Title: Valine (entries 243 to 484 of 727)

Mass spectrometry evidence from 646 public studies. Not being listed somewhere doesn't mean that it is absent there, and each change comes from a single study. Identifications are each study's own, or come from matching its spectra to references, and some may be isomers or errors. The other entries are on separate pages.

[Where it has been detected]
786-M2A cells (Homo sapiens) — 1 study
HOG cells (Homo sapiens) — 1 study
midbrain organoids (Homo sapiens) — 1 study
neutrophils (Homo sapiens) — 1 study
thyroid (Homo sapiens) — 1 study
hPSC-derived Schwann cells (Homo sapiens) — 1 study
fallopian tube epithelial cells (Homo sapiens) — 1 study
ovarian cancer cells (Homo sapiens) — 1 study
BIN-67 cells (Homo sapiens) — 1 study
UOK262 cells (Homo sapiens) — 1 study
kidney perfusate (Homo sapiens) — 1 study
amniotic fluid (Homo sapiens) — 1 study
inferior temporal gyrus (Homo sapiens) — 1 study
ICC21 cells (Homo sapiens) — 1 study
prostate tumor xenograft (Homo sapiens with Mus musculus) — 1 study
peripheral blood mononuclear cells (Homo sapiens) — 1 study
tumor-associated myeloid cells (Homo sapiens) — 1 study
colorectal cancer cells (Homo sapiens) — 1 study
esophagus (Homo sapiens) — 1 study
rectal tumor (Homo sapiens) — 1 study
KURAMOCHI cells (Homo sapiens) — 1 study
CD8 CAR-T cells (Homo sapiens) — 1 study
feces (Homo sapiens with Campylobacter) — 1 study
primary tumor (Homo sapiens) — 1 study
metastatic tumor (Homo sapiens) — 1 study
tear fluid (Homo sapiens) — 1 study
JHOC-5 cells (Homo sapiens) — 1 study
skin-derived cells (Homo sapiens) — 1 study
CAL-120 cells (Homo sapiens) — 1 study
HCC1806 cells (Homo sapiens) — 1 study
Hs 578T cells (Homo sapiens) — 1 study
SUM159PT cells (Homo sapiens) — 1 study
pulmonary artery smooth muscle cells (Homo sapiens) — 1 study
MDA-MB-453 cells (Homo sapiens) — 1 study
lymphoblastoid cells (Homo sapiens) — 1 study
lung tumor (Homo sapiens) — 1 study
T cells (Homo sapiens) — 1 study
MIA PaCa-2 cells (Homo sapiens) — 1 study
iPSC-derived microglia (Homo sapiens) — 1 study
red blood cells (Homo sapiens with Plasmodium falciparum) — 1 study
A375-VR cells (Homo sapiens) — 1 study
red blood cells (Homo sapiens with Babesia divergens) — 1 study
peritoneal fluid (Homo sapiens) — 1 study
MCF10A cells (Homo sapiens) — 1 study
natural killer cells (Homo sapiens) — 1 study
IMR-90 cells (Homo sapiens) — 1 study
A-498 cells (Homo sapiens) — 1 study
UMRC-2 cells (Homo sapiens) — 1 study
UMRC-6 cells (Homo sapiens) — 1 study
clear cell renal cell carcinoma (Homo sapiens) — 1 study
kidney (Homo sapiens) — 1 study
right atrium (Homo sapiens) — 1 study
lymphoblastoid cell lines (Homo sapiens) — 1 study
143B cells (Homo sapiens) — 1 study
143B cells (Homo sapiens with Saccharomyces cerevisiae) — 1 study
MDS-L cells (Homo sapiens) — 1 study
glioma stem cells (Homo sapiens) — 1 study
edible part (Lactuca sativa) — 1 study
seed (Lens culinaris) — 1 study
liver (Macaca fascicularis) — 1 study
hepatic portal vein serum (Macaca fascicularis) — 1 study
blood plasma (Macaca mulatta) — 1 study
pupa (Megachile rotundata) — 1 study
brain (Mesocricetus auratus) — 1 study
juvenile (Metacarcinus magister) — 1 study
blood plasma (Mirounga angustirostris) — 1 study
cultured cells (Mortierella alpina) — 1 study
gut (Mus musculus) — 1 study
epididymal white adipose tissue (Mus musculus) — 1 study
pre-B cells (Mus musculus) — 1 study
hindbrain (Mus musculus) — 1 study
YA95 lymphoma cells (Mus musculus) — 1 study
AGY571 cells (Mus musculus) — 1 study
induced pluripotent stem cells (Mus musculus) — 1 study
embryonic stem cells (Mus musculus) — 1 study
feces (Mus musculus with Bacteroides acidifaciens) — 1 study
feces (Mus musculus with Clostridia) — 1 study
feces (Mus musculus with Escherichia coli) — 1 study
NIH-3T3 cells (Mus musculus) — 1 study
glioblastoma neurospheres (Mus musculus) — 1 study
placenta (Mus musculus) — 1 study
RAW264.7 cells (Mus musculus with murine norovirus 1) — 1 study
hypothalamus (Mus musculus) — 1 study
nucleus accumbens (Mus musculus) — 1 study
heart left ventricle (Mus musculus) — 1 study
cecal contents (Mus musculus with Clostridioides difficile) — 1 study
blood serum (Mus musculus with Pseudomonas aeruginosa) — 1 study
tumor interstitial fluid (Mus musculus) — 1 study
C2C12 myoblasts (Mus musculus) — 1 study
anterior cortex (Mus musculus) — 1 study
cecal contents (Mus musculus with Clostridium sporogenes) — 1 study
feces (Mus musculus with Clostridium sporogenes) — 1 study
soft tissue sarcoma (Mus musculus) — 1 study
intestinal organoids (Mus musculus) — 1 study
urine (Mus musculus with Clostridium sporogenes) — 1 study
cecal contents (Mus musculus with Bacteroides thetaiotaomicron with Clostridium sporogenes with Escherichia coli) — 1 study
cecal contents (Mus musculus with Bacteroides thetaiotaomicron with Clostridium sporogenes with Escherichia coli with Clostridioides difficile) — 1 study
cecal contents (Mus musculus with Citrobacter portucalensis) — 1 study
feces (Mus musculus with Citrobacter portucalensis) — 1 study
blood serum (Mus musculus with Bacteroides thetaiotaomicron with Collinsella aerofaciens with Eubacterium rectale with Parabacteroides distasonis with Edwardsiella tarda) — 1 study
blood serum (Mus musculus with Bacteroides thetaiotaomicron with Collinsella aerofaciens with Eubacterium rectale with Parabacteroides distasonis with Edwardsiella tarda with Clostridium sporogenes) — 1 study
blood serum (Mus musculus with Bacteroides thetaiotaomicron) — 1 study
blood serum (Mus musculus with Clostridium sporogenes) — 1 study
blood plasma (Mus musculus with Plasmodium chabaudi) — 1 study
podocytes (Mus musculus) — 1 study
macrophages (Mus musculus) — 1 study
macrophages (Mus musculus with Homo sapiens) — 1 study
peritoneal macrophages (Mus musculus with Homo sapiens) — 1 study
red blood cells (Mus musculus) — 1 study
duodenum (Mus musculus) — 1 study
skeletal muscle (tibialis anterior) (Mus musculus) — 1 study
skeletal muscle (upper arm) (Mus musculus) — 1 study
4T1 cells (Mus musculus) — 1 study
cecum (Mus musculus with Escherichia coli) — 1 study
hematopoietic stem and progenitor cells (Mus musculus) — 1 study
tumor-infiltrating neutrophils (Mus musculus) — 1 study
cecum (Mus musculus with microbial community) — 1 study
intestinal epithelial cells (Mus musculus) — 1 study
Fh1fl/fl cells (Mus musculus) — 1 study
Fh1-/- cells (Mus musculus) — 1 study
kidney epithelial cells (Mus musculus) — 1 study
subcutaneous adipose tissue (Mus musculus) — 1 study
mesenchymal stem cells (Mus musculus) — 1 study
alveolar macrophages (Mus musculus) — 1 study
spleen B cells (Mus musculus) — 1 study
microglia (Mus musculus) — 1 study
tumor-associated myeloid cells (Mus musculus) — 1 study
blood CD8+ T cells (Mus musculus) — 1 study
spleen and lymph node CD8+ T cells (Mus musculus) — 1 study
cecal contents (Mus musculus with Eggerthella lenta) — 1 study
large intestine contents (Mus musculus) — 1 study
large intestine contents (Mus musculus with Eggerthella lenta) — 1 study
small intestine contents (Mus musculus with Eggerthella lenta) — 1 study
cortex (Mus musculus) — 1 study
dorsal vagal complex (Mus musculus) — 1 study
choroid plexus (Mus musculus) — 1 study
peripheral blood mononuclear cells (Mus musculus) — 1 study
spleen macrophages (Mus musculus) — 1 study
liver macrophages (Mus musculus) — 1 study
dorsal root ganglion (Mus musculus) — 1 study
cultured kidney cells (Mus musculus) — 1 study
fetal brain (Mus musculus) — 1 study
fetal heart (Mus musculus) — 1 study
fetal liver (Mus musculus) — 1 study
HY19636 cells (Mus musculus) — 1 study
erythroid progenitor cells (Mus musculus) — 1 study
small intestine (Mus musculus) — 1 study
embryonic liver (Mus musculus) — 1 study
embryonic cerebrospinal fluid (Mus musculus) — 1 study
colon mucosa (Mus musculus) — 1 study
extraocular muscle (Mus musculus) — 1 study
CAR-T cells (Mus musculus) — 1 study
CD8 CAR-T cells (Mus musculus) — 1 study
proximal small intestine contents (Mus musculus) — 1 study
mid small intestine contents (Mus musculus) — 1 study
distal small intestine contents (Mus musculus) — 1 study
feces (Mus musculus with Limosilactobacillus reuteri) — 1 study
bronchoalveolar lavage fluid (Mus musculus) — 1 study
bone marrow-derived macrophages (Mus musculus with Escherichia coli) — 1 study
extensor digitorum longus muscle (Mus musculus) — 1 study
lung tumor-derived cell lines (Mus musculus) — 1 study
MPNST cell lines (Mus musculus) — 1 study
3T3-L1 cells (Mus musculus) — 1 study
natural killer cells (Mus musculus) — 1 study
astrocytes (Mus musculus) — 1 study
portal vein plasma (Mus musculus) — 1 study
small cell lung cancer cells (Mus musculus) — 1 study
edible part (Musa acuminata) — 1 study
edible part (Ocimum basilicum) — 1 study
leaf (Ocimum basilicum) — 1 study
blood serum (Oncorhynchus mykiss) — 1 study
skeletal muscle (Oryctolagus cuniculus) — 1 study
caryopsis (Oryza sativa) — 1 study
grain (Oryza sativa) — 1 study
whole plant (Oryza sativa) — 1 study
flag leaf (Oryza sativa) — 1 study
rumen fluid (Ovis aries) — 1 study
leaf (Panicum maximum) — 1 study
fruit (Phoenix dactylifera) — 1 study
cultured cells (Plasmodium falciparum) — 1 study
infected red blood cells (Plasmodium falciparum) — 1 study
leaf (Populus tremula x Populus tremuloides) — 1 study
cultured cells (Porphyromonas gingivalis) — 1 study
edible part (Prunus persica) — 1 study
acorn (Quercus ilex) — 1 study
leaf (Quercus ilex) — 1 study
root (Quercus ilex) — 1 study
brain (Rattus norvegicus) — 1 study
duodenum (Rattus norvegicus) — 1 study
ileum (Rattus norvegicus) — 1 study
placenta (Rattus norvegicus) — 1 study
kidney cortex (Rattus norvegicus) — 1 study
kidney outer medulla (Rattus norvegicus) — 1 study
urine (Rattus norvegicus) — 1 study
amniotic fluid (Rattus norvegicus) — 1 study
retina (Rattus norvegicus) — 1 study
renal medulla (Rattus norvegicus) — 1 study
cecum (Rattus norvegicus) — 1 study
H9c2 cells (Rattus norvegicus) — 1 study
esophageal epithelium (Rattus norvegicus) — 1 study
gastrocnemius muscle (Rattus norvegicus) — 1 study
kidney (Rattus norvegicus) — 1 study
lung (Rattus norvegicus) — 1 study
brown adipose tissue (Rattus norvegicus) — 1 study
white adipose tissue (Rattus norvegicus) — 1 study
cortex (Rattus norvegicus) — 1 study
skeletal muscle (vastus lateralis) (Rattus norvegicus) — 1 study
adrenal gland (Rattus norvegicus) — 1 study
colon (Rattus norvegicus) — 1 study
spleen (Rattus norvegicus) — 1 study
ovary (Rattus norvegicus) — 1 study
small intestine (Rattus norvegicus) — 1 study
vena cava (Rattus norvegicus) — 1 study
cerebral cortex (Rattus norvegicus) — 1 study
mesenchymal stem cells (Rattus norvegicus) — 1 study
cultured cells (Salmonella enterica subsp. enterica serovar Typhimurium) — 1 study
adult female worms (Schistosoma mansoni) — 1 study
cultured cells (Sinorhizobium meliloti) — 1 study
leaf (Sisymbrium officinale) — 1 study
ovary (Solanum lycopersicum) — 1 study
seed (Solanum lycopersicum with Solanum pimpinellifolium) — 1 study
fruit (Solanum lycopersicum) — 1 study
edible part (Solanum tuberosum) — 1 study
edible part (Spinacia oleracea) — 1 study
cultured cells (Streptococcus gordonii) — 1 study
cultured cells (Streptococcus oralis) — 1 study
feces (Sus scrofa) — 1 study
feces (Sus scrofa with Escherichia coli) — 1 study
liver (Sus scrofa) — 1 study
kidney perfusate (Sus scrofa) — 1 study
urine (Sus scrofa) — 1 study
cultured cells (Synechocystis sp. PCC 6803) — 1 study
blood plasma (Tamiasciurus hudsonicus) — 1 study
root (Thesium chinense) — 1 study
haustorium (Thesium chinense) — 1 study
bradyzoite tissue cysts (Toxoplasma gondii) — 1 study
tachyzoites (Toxoplasma gondii) — 1 study
flag leaf (Triticum aestivum) — 1 study
cultured cells (Trypanosoma brucei brucei) — 1 study
seed (Vigna unguiculata) — 1 study
wine (Vitis vinifera) — 1 study
tadpole (Xenopus tropicalis) — 1 study